CAST (Calpastatin), Sus scrofa

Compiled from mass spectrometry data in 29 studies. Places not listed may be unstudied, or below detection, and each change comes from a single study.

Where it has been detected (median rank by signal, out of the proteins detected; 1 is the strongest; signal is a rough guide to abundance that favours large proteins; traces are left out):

• left atrium: rank 100 of 5200 (1 study)
• left ventricle: rank 120 of 5000 (1 study)
• right ventricle: rank 120 of 5000 (1 study)
• right atrium: rank 140 of 5200 (1 study)
• lung: rank 180 of 4600 (1 study)
• skeletal muscle: rank 91 of 780 (1 study)
• endometrium: rank 240 of 5100 (1 study)
• heart left ventricle: rank 260 of 2400 (2 studies, 210 to 300)
• pancreatic ductal organoids: rank 510 of 8300 (1 study)
• anterior pituitary cells: rank 480 of 6400 (1 study)
• heart: rank 310 of 2400 (1 study)
• lung lower lobe: rank 430 of 3200 (1 study)
• lung upper lobe: rank 480 of 2900 (1 study)
• longissimus dorsi muscle: rank 660 of 5100 (1 study)
• liver: rank 760 of 5600 (1 study)
• lung: rank 700 of 4200 (2 studies, 500 to 910)
• distal colon: rank 670 of 3200 (1 study)
• cecum: rank 700 of 3500 (1 study)
• fermented sausage (Sus scrofa with Lactococcus lactis): rank 530 of 1900 (1 study)
• skeletal muscle: rank 710 of 3000 (1 study)
• stomach pylorus: rank 740 of 3000 (1 study)
• airway leukocytes: rank 720 of 2400 (1 study)
• oocytes: rank 630 of 1700 (1 study)
• stomach fundus: rank 790 of 2400 (1 study)
• peripheral blood mononuclear cells: rank 940 of 2800 (1 study)
• duodenum: rank 1200 of 3500 (1 study)
• blood plasma: rank 670 of 1000 (1 study)
• kidney: rank 1300 of 3300 (1 study)
• proximal colon: rank 1400 of 3500 (1 study)
• IPEC-J2 cells: rank 1100 of 2000 (1 study)
• sperm: rank 1200 of 1800 (1 study)
• cerebral cortex: rank 2100 of 4600 (1 study)
• IPEC-J2 cells (Sus scrofa with Salmonella enterica): rank 1400 of 2100 (1 study)
• caudate nucleus: rank 2300 of 5100 (1 study)
• ileum: rank 1900 of 3300 (1 study)
• granulosa cells: rank 2300 of 4300 (1 study)
• pancreas: rank 3000 of 6500 (2 studies, 1900 to 4200)
• pituitary gland: rank 3600 of 6400 (1 study)

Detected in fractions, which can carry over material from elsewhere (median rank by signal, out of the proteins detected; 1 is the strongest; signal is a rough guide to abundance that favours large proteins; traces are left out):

• heart, extracellular matrix: rank 120 of 530 (1 study)